**TGGT1_253470 (alveolin domain containing intermediate filament IMC13) in Toxoplasma gondii**

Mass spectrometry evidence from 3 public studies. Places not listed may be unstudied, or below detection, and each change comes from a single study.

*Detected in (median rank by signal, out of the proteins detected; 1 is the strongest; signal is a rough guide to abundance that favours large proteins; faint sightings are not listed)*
- cultured cells	rank 1600 of 2600 (1 study)
- tachyzoites	rank 2200 of 4800 (2 studies, 1400 to 3000)

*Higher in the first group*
- Toxoplasma gondii GT1 tachyzoites purified from infected human foreskin fibroblast cultures | iron depletion (deferoxamine) vs control | 1.5-fold (n=3)